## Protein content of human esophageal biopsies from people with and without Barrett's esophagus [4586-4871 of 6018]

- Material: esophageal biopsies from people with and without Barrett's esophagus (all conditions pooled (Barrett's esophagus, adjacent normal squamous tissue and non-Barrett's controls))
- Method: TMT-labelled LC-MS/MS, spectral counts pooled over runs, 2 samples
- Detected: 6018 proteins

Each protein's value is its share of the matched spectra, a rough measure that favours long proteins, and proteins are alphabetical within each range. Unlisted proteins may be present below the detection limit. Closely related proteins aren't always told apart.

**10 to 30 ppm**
- AAAS
- AASDHPPT
- ABI3BP
- ACADL
- ACYP2
- ADAMTSL4
- AFG1L
- AKAP8L
- AMOTL2
- ANAPC5
- ARFRP1
- ARHGAP21
- ARHGAP45
- ARRDC1
- ATG4B
- B4GALNT3
- BAZ1A
- BCL7C
- BHMT
- BLOC1S1
- BLOC1S5
- BNIP1
- BOLA3
- BORCS5
- BORCS7
- BRD3
- BST2
- C1QA
- CA13
- CA4
- CAMK1D
- CCDC50
- CCDC51
- CD2
- CD36
- CD5L
- CD93
- CDK9
- CEPT1
- CMC2
- COMMD4
- COPS7B
- CPQ
- CPTP
- CUTC
- DAP
- DDX31
- DERL1
- DERPC
- DHRS2
- DHX32
- DHX37
- DIPK2A
- DNAAF10
- DNAJB14
- DNM1
- DPY30
- ECSIT
- EEPD1
- EFEMP2
- EFNB2
- EI24
- ELOVL1
- ELP3
- EMC2
- ERGIC2
- ERN2
- EXOSC1
- EXOSC5
- EXOSC7
- EXOSC8
- FA2H
- FAM234A
- FAM83C
- FAM98C
- FLAD1
- FMN1
- FTO
- FZD6
- GANC
- GAS7
- GCNT1
- GHDC
- GIMAP1
- GNB1L
- GNS
- GOLGA7
- GON7
- GPN1
- GRWD1
- GSDMD
- H2BC5
- HDHD2
- HELZ2
- HGH1
- HLTF
- HMG20A
- HPF1
- HTRA2
- IFI35
- IGHV1-18
- IGSF8
- INPP5A
- INTS2
- IRF2
- ISY1
- ITGB3
- ITSN1
- IWS1
- KALRN
- KCTD14
- KIAA0319L
- KIFC3
- KXD1
- KYNU
- LENG8
- LEO1
- LIMCH1
- LMTK2
- LRRC20
- LRRC8A
- LSM8
- LXN
- MAN1A1
- MARS2
- MCAT
- MED23
- MEF2D
- METTL26
- MICU2
- MIEF1
- MIEN1
- MIF4GD
- MOB2
- MOSPD2
- MRPL28
- MRPL32
- MRPL4
- MRPL53
- MRPS6
- MT1F
- MTHFS
- NAGLU
- NCF1B
- NDUFAF7
- NENF
- NFATC2
- NFYC
- NIFK
- NOL10
- NPC1
- NR2F2
- NR3C1
- NSUN4
- NT5DC2
- NUP37
- OLFML3
- OMA1
- OSBPL11
- OSBPL7
- OTULIN
- PAIP2
- PALS1
- PANK2
- PCID2
- PCSK5
- PCTP
- PDCL3
- PHLDA1
- PHYKPL
- PICK1
- PIK3CB
- PLA2G4F
- PLEKHM1
- PLP2
- PLSCR1
- POGLUT1
- POLR1D
- POLR2H
- POLR2I
- PPBP
- PPIL4
- PPP3R1
- PREX1
- PSTPIP2
- PTPRA
- PTTG1IP
- PUDP
- RABGGTB
- RABIF
- RALGPS2
- RASAL3
- RASSF5
- RAVER1
- RBKS
- RBM12B
- RBM33
- RBM8A
- REEP4
- RFC3
- RGL2
- RHOC
- RMC1
- RNASE7
- RNF185
- RPP38
- RSF1
- RSRC2
- SBNO1
- SCD
- SEM1
- SEPSECS
- SERAC1
- SF3B4
- SH3KBP1
- SIDT2
- SIL1
- SIPA1
- SLC30A7
- SLC35A4
- SLC39A7
- SLC43A3
- SMARCB1
- SMC5
- SMG9
- SMIM5
- SNIP1
- SOX15
- SRD5A3
- SREK1
- SSBP3
- SSU72
- STARD5
- STAU2
- STX16
- STX8
- SYNPO
- TAB1
- TASOR
- TDRD3
- TEAD3
- TECPR1
- TFB1M
- TFB2M
- THAP11
- THBD
- THOC6
- TMBIM1
- TMEM87A
- TMEM97
- TOE1
- TOMM6
- TRABD
- TRAPPC14
- TRAPPC2L
- TRIM2
- TRMT1
- TRMT112
- TRMT6
- TSC22D4
- TSPAN13
- TTC4
- UBE2F
- UBE2Q1
- UBFD1
- UEVLD
- UQCC2
- UTP15
- VIPAS39
- VPS37A
- VRK1
- VRK2
- VSIG8
- VTI1A
- WAC
- WAS
- WDR55
- WDR75
- XPO4
- YIF1A
- ZC2HC1A
- ZC3HAV1L
- ZFAND5
- ZMYM3
- ZNF384
- ZNF48